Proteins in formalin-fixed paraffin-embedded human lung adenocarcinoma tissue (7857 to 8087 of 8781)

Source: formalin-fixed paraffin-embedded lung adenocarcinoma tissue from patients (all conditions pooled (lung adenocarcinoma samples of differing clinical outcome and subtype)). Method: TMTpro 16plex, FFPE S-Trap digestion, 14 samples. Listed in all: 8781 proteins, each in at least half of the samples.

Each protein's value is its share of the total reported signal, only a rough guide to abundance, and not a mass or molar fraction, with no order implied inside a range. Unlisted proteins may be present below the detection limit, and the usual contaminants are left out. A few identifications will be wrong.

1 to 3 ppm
Lysosomal cobalamin transporter ABCD4 (ABCD4) [O14678]; ATP-binding cassette sub-family G member 1 (ABCG1) [P45844]; Actin-binding LIM protein 3 (ABLIM3) [O94929]; Disintegrin and metalloproteinase domain-containing protein 28 (ADAM28) [Q9UKQ2]; Adhesion G protein-coupled receptor G3 (ADGRG3) [Q86Y34]; Fructose-bisphosphate aldolase B (ALDOB) [P05062]; Aminomethyltransferase, mitochondrial (AMT) [P48728]; Ankyrin-3 (ANK3) [Q12955].
Mineralization regulator ANKH (ANKH) [Q9HCJ1]; Serine/threonine-protein phosphatase 6 regulatory ankyrin repeat subunit C (ANKRD52) [Q8NB46]; Anoctamin-8 (ANO8) [Q9HCE9]; Amyloid beta precursor protein binding family B member 1 (APBB1) [O00213]; AT-rich interactive domain-containing protein 4A (ARID4A) [P29374]; ADP-ribosylation factor-like protein 5B (ARL5B) [Q96KC2]; Arf-GAP with SH3 domain, ANK repeat and PH domain-containing protein 2 (ASAP2) [O43150]; Arf-GAP with SH3 domain, ANK repeat and PH domain-containing protein 3 (ASAP3) [Q8TDY4].
V-type proton ATPase subunit C 2 (ATP6V1C2) [Q8NEY4]; Phospholipid-transporting ATPase IA (ATP8A1) [Q9Y2Q0]; HMG box transcription factor BBX (BBX) [Q8WY36]; Bone morphogenetic protein 5 (BMP5) [P22003]; Membrane protein BRI3 (BRI3) [O95415]; BTB/POZ domain-containing protein 9 (BTBD9) [Q96Q07]; Protein C10 (C12orf57) [Q99622]; Uncharacterized protein C17orf100 (C17orf100) [A8MU93].
Protein C1orf43 (C1orf43) [Q9BWL3]; UPF0538 protein C2orf76 (C2orf76) [Q3KRA6]; UPF0462 protein C4orf33 (C4orf33) [Q8N1A6]; Carbonic anhydrase 5B, mitochondrial (CA5B) [Q9Y2D0]; Cell adhesion molecule 2 (CADM2) [Q8N3J6]; Calpain-6 (CAPN6) [Q9Y6Q1]; Caspase-10 (CASP10) [Q92851]; Caspase-2 (CASP2) [P42575].
Cytosolic arginine sensor for mTORC1 subunit 1 (CASTOR1) [Q8WTX7]; Coiled-coil domain-containing protein 9B (CCDC9B) [Q6ZUT6]; Cyclin-C (CCNC) [P24863]; Programmed cell death 1 ligand 1 (CD274) [Q9NZQ7]; T-cell surface glycoprotein CD4 (CD4) [P01730]; CD99 antigen-like protein 2 (CD99L2) [Q8TCZ2]; Glutathione-specific gamma-glutamylcyclotransferase 2 (CHAC2) [Q8WUX2]; E3 ubiquitin-protein ligase CHFR (CHFR) [Q96EP1].
Chordin (CHRD) [Q9H2X0]; Cyclin-dependent kinases regulatory subunit 2 (CKS2) [P33552]; Calmegin (CLGN) [O14967]; Consortin (CNST) [Q6PJW8]; Cytochrome c oxidase assembly factor 5 (COA5) [Q86WW8]; Collagen alpha-1(XXVIII) chain (COL28A1) [Q2UY09]; Cytochrome c oxidase subunit 7A1, mitochondrial (COX7A1) [P24310]; Copine-5 (CPNE5) [Q9HCH3].
EF-hand calcium-binding domain-containing protein 4A (CRACR2B) [Q8N4Y2]; Cryptochrome-1 (CRY1) [Q16526]; C-X-C motif chemokine 14 (CXCL14) [O95715]; Cytochrome P450 4B1 (CYP4B1) [P13584]; m7GpppN-mRNA hydrolase (DCP2) [Q8IU60]; DCN1-like protein 3 (DCUN1D3) [Q8IWE4]; Probable ATP-dependent RNA helicase DDX43 (DDX43) [Q9NXZ2]; Probable ATP-dependent RNA helicase DDX60-like (DDX60L) [Q5H9U9].
GATOR1 complex protein DEPDC5 (DEPDC5) [O75140]; Deubiquitinase DESI2 (DESI2) [Q9BSY9]; Microprocessor complex subunit DGCR8 (DGCR8) [Q8WYQ5]; Transcription factor E2F4 (E2F4) [Q16254]; EEF1A lysine methyltransferase 1 (EEF1AKMT1) [Q8WVE0]; EEF1A lysine methyltransferase 2 (EEF1AKMT2) [Q5JPI9]; Early estrogen-induced gene 1 protein (EEIG1) [Q5T9C2]; Epoxide hydrolase 4 (EPHX4) [Q8IUS5].
Serine/threonine-protein kinase/endoribonuclease IRE1 (ERN1) [O75460]; Steroid hormone receptor ERR1 (ESRRA) [P11474]; Extended synaptotagmin-2 (ESYT2) [A0FGR8]; Ecotropic viral integration site 5 protein homolog (EVI5) [O60447]; Exocyst complex component 3-like protein 2 (EXOC3L2) [Q2M3D2]; Exostosin-like 3 (EXTL3) [O43909]; Protein FAM3A (FAM3A) [P98173]; F-box/LRR-repeat protein 15 (FBXL15) [Q9H469].
F-box only protein 42 (FBXO42) [Q6P3S6]; F-box only protein 9 (FBXO9) [Q9UK97]; F-box/WD repeat-containing protein 2 (FBXW2) [Q9UKT8]; FHF complex subunit HOOK-interacting protein 2B (FHIP2B) [Q86V87]; FK506-binding protein-like (FKBPL) [Q9UIM3]; Protein furry homolog (FRY) [Q5TBA9]; FUN14 domain-containing protein 1 (FUNDC1) [Q8IVP5]; Fizzy-related protein homolog (FZR1) [Q9UM11].
Polypeptide N-acetylgalactosaminyltransferase 14 (GALNT14) [Q96FL9]; Beta-1,3-galactosyl-O-glycosyl-glycoprotein beta-1,6-N-acetylglucosaminyltransferase 3 (GCNT3) [O95395]; DNA replication complex GINS protein PSF3 (GINS3) [Q9BRX5]; Glycerol kinase 2 (GK2) [Q14410]; Glomulin (GLMN) [Q92990]; Guanine nucleotide-binding protein subunit beta-5 (GNB5) [O14775]; Glycerol-3-phosphate acyltransferase 1, mitochondrial (GPAM) [Q9HCL2]; G-protein coupled receptor family C group 5 member B (GPRC5B) [Q9NZH0].
Grainyhead-like protein 1 homolog (GRHL1) [Q9NZI5]; G protein-coupled receptor kinase 5 (GRK5) [P34947]; GSK3B-interacting protein (GSKIP) [Q9P0R6]; Translation factor GUF1, mitochondrial (GUF1) [Q8N442]; Glucoside xylosyltransferase 2 (GXYLT2) [A0PJZ3]; Histone H3.2 (H3C15) [Q71DI3]; Host cell factor 2 (HCFC2) [Q9Y5Z7]; Histone deacetylase 11 (HDAC11) [Q96DB2].
E3 ISG15--protein ligase HERC5 (HERC5) [Q9UII4]; Homocysteine-responsive endoplasmic reticulum-resident ubiquitin-like domain member 1 protein (HERPUD1) [Q15011]; HHIP-like protein 2 (HHIPL2) [Q6UWX4]; Homer protein homolog 1 (HOMER1) [Q86YM7]; Heparan-sulfate 6-O-sulfotransferase 2 (HS6ST2) [Q96MM7]; HSPB1-associated protein 1 (HSPBAP1) [Q96EW2]; Hyccin 2 (HYCC2) [Q8IXS8]; Islet cell autoantigen 1-like protein (ICA1L) [Q8NDH6].
Interferon-induced protein 44 (IFI44) [Q8TCB0]; Intraflagellar transport protein 80 homolog (IFT80) [Q9P2H3]; Immunoglobulin lambda variable 3-27 (IGLV3-27) [P01718]; Interleukin-6 receptor subunit beta (IL6ST) [P40189]; Inhibitor of growth protein 3 (ING3) [Q9NXR8]; INO80 complex subunit C (INO80C) [Q6PI98]; Bifunctional peptidase and (3S)-lysyl hydroxylase JMJD7 (JMJD7) [P0C870]; KN motif and ankyrin repeat domain-containing protein 1 (KANK1) [Q14678].
Kinesin-like protein KIF20A (KIF20A) [O95235]; Kelch-like protein 42 (KLHL42) [Q9P2K6]; Killer cell lectin-like receptor subfamily G member 2 (KLRG2) [A4D1S0]; Keratinocyte-associated protein 3 (KRTCAP3) [Q53RY4]; Lethal(3)malignant brain tumor-like protein 2 (L3MBTL2) [Q969R5]; tRNA wybutosine-synthesizing protein 4 (LCMT2) [O60294]; Lipid droplet assembly factor 1 (LDAF1) [Q96B96]; Phosphatidate phosphatase LPIN3 (LPIN3) [Q9BQK8].
Lymphocyte antigen 96 (LY96) [Q9Y6Y9]; LysM and putative peptidoglycan-binding domain-containing protein 1 (LYSMD1) [Q96S90]; Repressor of RNA polymerase III transcription MAF1 homolog (MAF1) [Q9H063]; Muscleblind-like protein 2 (MBNL2) [Q5VZF2]; Mediator of RNA polymerase II transcription subunit 21 (MED21) [Q13503]; MOB kinase activator 3C (MOB3C) [Q70IA8]; Macrophage-expressed gene 1 protein (MPEG1) [Q2M385]; Methylsterol monooxygenase 1 (MSMO1) [Q15800].
Peptide chain release factor 1-like, mitochondrial (MTRF1L) [Q9UGC7]; Myosin-6 (MYH6) [P13533]; N-acylneuraminate-9-phosphatase (NANP) [Q8TBE9]; Condensin-2 complex subunit D3 (NCAPD3) [P42695]; Nuclear distribution protein nudE-like 1 (NDEL1) [Q9GZM8]; Nuclear factor of activated T-cells, cytoplasmic 1 (NFATC1) [O95644]; Nuclear factor of activated T-cells, cytoplasmic 3 (NFATC3) [Q12968]; Nuclear factor of activated T-cells, cytoplasmic 4 (NFATC4) [Q14934].
Ninjurin-2 (NINJ2) [Q9NZG7]; Neurogranin (NRGN) [Q92686]; Histone-lysine N-methyltransferase NSD3 (NSD3) [Q9BZ95]; Diphosphoinositol polyphosphate phosphohydrolase 2 (NUDT4) [Q9NZJ9]; Nuclear pore complex protein Nup214 (NUP214) [P35658]; 2-oxoglutarate and iron-dependent oxygenase domain-containing protein 2 (OGFOD2) [Q6N063]; Opioid-binding protein/cell adhesion molecule (OPCML) [Q14982]; tRNA N6-adenosine threonylcarbamoyltransferase, mitochondrial (OSGEPL1) [Q9H4B0].
PPP2R1A-PPP2R2A-interacting phosphatase regulator 1 (PABIR1) [Q96E09]; Poly(A) polymerase gamma (PAPOLG) [Q9BWT3]; Protein mono-ADP-ribosyltransferase PARP16 (PARP16) [Q8N5Y8]; Paired box protein Pax-9 (PAX9) [P55771]; Pre-B-cell leukemia transcription factor 2 (PBX2) [P40425]; Protein-L-isoaspartate O-methyltransferase domain-containing protein 2 (PCMTD2) [Q9NV79]; cGMP-dependent 3',5'-cyclic phosphodiesterase (PDE2A) [O00408]; cGMP-inhibited 3',5'-cyclic phosphodiesterase 3B (PDE3B) [Q13370].
Platelet-derived growth factor C (PDGFC) [Q9NRA1]; Inactive tyrosine-protein kinase PEAK1 (PEAK1) [Q9H792]; Phosphatidylinositol N-acetylglucosaminyltransferase subunit Q (PIGQ) [Q9BRB3]; Phosphatidylinositol 4-phosphate 3-kinase C2 domain-containing subunit beta (PIK3C2B) [O00750]; Homeobox protein PKNOX1 (PKNOX1) [P55347]; 1-phosphatidylinositol 4,5-bisphosphate phosphodiesterase beta-4 (PLCB4) [Q15147]; Pleckstrin homology domain-containing family H member 3 (PLEKHH3) [Q7Z736]; Polyisoprenoid diphosphate/phosphate phosphohydrolase PLPP6 (PLPP6) [Q8IY26].
DNA polymerase epsilon subunit 2 (POLE2) [P56282]; DNA-directed RNA polymerase III subunit RPC6 (POLR3F) [Q9H1D9]; Nuclear envelope pore membrane protein POM 121 (POM121) [Q96HA1]; Nuclear envelope pore membrane protein POM 121C (POM121C) [A8CG34]; Proteasome maturation protein (POMP) [Q9Y244]; DNA primase large subunit (PRIM2) [P49643]; Receptor-type tyrosine-protein phosphatase S (PTPRS) [Q13332]; Parvalbumin alpha (PVALB) [P20472].
Ras-related protein Rab-3B (RAB3B) [P20337]; Ras-related protein Rab-40C (RAB40C) [Q96S21]; Ras-specific guanine nucleotide-releasing factor RalGPS2 (RALGPS2) [Q86X27]; Roquin-1 (RC3H1) [Q5TC82]; Regulator of G-protein signaling 12 (RGS12) [O14924]; Rhomboid domain-containing protein 3 (RHBDD3) [Q9Y3P4]; E3 ubiquitin-protein ligase RNF167 (RNF167) [Q9H6Y7]; E3 ubiquitin-protein ligase RNF169 (RNF169) [Q8NCN4].
E3 ubiquitin-protein ligase NRDP1 (RNF41) [Q9H4P4]; Putative RNA polymerase II subunit B1 CTD phosphatase RPAP2 (RPAP2) [Q8IXW5]; Ribosomal protein eL22-like (RPL22L1) [Q6P5R6]; Ras-related GTP-binding protein D (RRAGD) [Q9NQL2]; Scavenger receptor class A member 3 (SCARA3) [Q6AZY7]; Scavenger receptor class F member 2 (SCARF2) [Q96GP6]; Short coiled-coil protein (SCOC) [Q9UIL1]; Semaphorin-4D (SEMA4D) [Q92854].
Phosphatidylcholine:ceramide cholinephosphotransferase 1 (SGMS1) [Q86VZ5]; SH2 domain-containing protein 1A (SH2D1A) [O60880]; Serine/threonine-protein kinase SIK3 (SIK3) [Q9Y2K2]; Solute carrier family 15 member 3 (SLC15A3) [Q8IY34]; Monocarboxylate transporter 2 (SLC16A7) [O60669]; Mitochondrial coenzyme A transporter SLC25A42 (SLC25A42) [Q86VD7]; Proton myo-inositol cotransporter (SLC2A13) [Q96QE2]; Zinc transporter 6 (SLC30A6) [Q6NXT4].
UDP-sugar transporter protein SLC35A5 (SLC35A5) [Q9BS91]; Mothers against decapentaplegic homolog 3 (SMAD3) [P84022]; E3 ubiquitin-protein ligase SMURF2 (SMURF2) [Q9HAU4]; Spindlin interactor and repressor of chromatin-binding protein (SPINDOC) [Q9BUA3]; Protein SPT2 homolog (SPTY2D1) [Q68D10]; StAR-related lipid transfer protein 13 (STARD13) [Q9Y3M8]; Stromal interaction molecule 2 (STIM2) [Q9P246]; Syntaxin-2 (STX2) [P32856].
Synaptotagmin-11 (SYT11) [Q9BT88]; Synaptotagmin-like protein 3 (SYTL3) [Q4VX76]; Synaptotagmin-like protein 4 (SYTL4) [Q96C24]; Transcription initiation factor TFIID subunit 12 (TAF12) [Q16514]; TBC1 domain family member 7 (TBC1D7) [Q9P0N9]; Transcription elongation factor A protein-like 1 (TCEAL1) [Q15170]; Transcobalamin-2 (TCN2) [P20062]; Transcriptional enhancer factor TEF-1 (TEAD1) [P28347].
Poly(A) RNA polymerase GLD2 (TENT2) [Q6PIY7]; AP-4 complex accessory subunit Tepsin (TEPSIN) [Q96N21]; THAP domain-containing protein 11 (THAP11) [Q96EK4]; Nucleolysin TIAR (TIAL1) [Q01085]; Mitochondrial import inner membrane translocase subunit Tim17-A (TIMM17A) [Q99595]; TERF1-interacting nuclear factor 2 (TINF2) [Q9BSI4]; TLE family member 5 (TLE5) [Q08117]; Serine/threonine-protein kinase tousled-like 1 (TLK1) [Q9UKI8].
Transmembrane channel-like protein 8 (TMC8) [Q8IU68]; Transmembrane protein 102 (TMEM102) [Q8N9M5]; Transmembrane protein with metallophosphoesterase domain (TMPPE) [Q6ZT21]; DNA topoisomerase 2-binding protein 1 (TOPBP1) [Q92547]; Testis-specific serine/threonine-protein kinase 3 (TSSK3) [Q96PN8]; Tubulin beta-8 chain (TUBB8) [Q3ZCM7]; Ubinuclein-1 (UBN1) [Q9NPG3]; Nucleolar transcription factor 1 (UBTF) [P17480].
Vitelline membrane outer layer protein 1 homolog (VMO1) [Q7Z5L0]; Telomerase Cajal body protein 1 (WRAP53) [Q9BUR4]; Pancreatic adenocarcinoma up-regulated factor (ZG16B) [Q96DA0]; Zinc finger protein with KRAB and SCAN domains 8 (ZKSCAN8) [Q15776]; Zinc finger MIZ domain-containing protein 2 (ZMIZ2) [Q8NF64]; Zinc finger protein 511 (ZNF511) [Q8NB15]; Zinc-regulated GTPase metalloprotein activator 1B (ZNG1B) [Q8IUF1].